## PC O-14:1_22:6

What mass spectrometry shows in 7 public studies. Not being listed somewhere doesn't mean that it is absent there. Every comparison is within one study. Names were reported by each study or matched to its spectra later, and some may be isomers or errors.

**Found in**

- skeletal muscle (Danio rerio)	1 study
- dorsolateral prefrontal cortex (Homo sapiens)	1 study
- kidney (Mus musculus)	1 study
- mPDAC1 cells (Mus musculus)	1 study
- pancreatic cancer cells (Mus musculus)	1 study
- bone marrow-derived macrophages (Mus musculus)	1 study
- optic chiasm (Xenopus laevis)	1 study
- optic tectum (Xenopus laevis)	1 study

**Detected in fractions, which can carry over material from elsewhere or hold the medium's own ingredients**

- skeletal muscle, mitochondria (Mus musculus)	1 study

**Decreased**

- lipid-depleted vs lipid-replete serum, in TIFM + arginine, in KrasG12D; Trp53-null mouse pancreatic ductal adenocarcinoma cells (mPDAC1) cultured in TIFM supplemented with 1.149 mM arginine: 2.6x (n=3)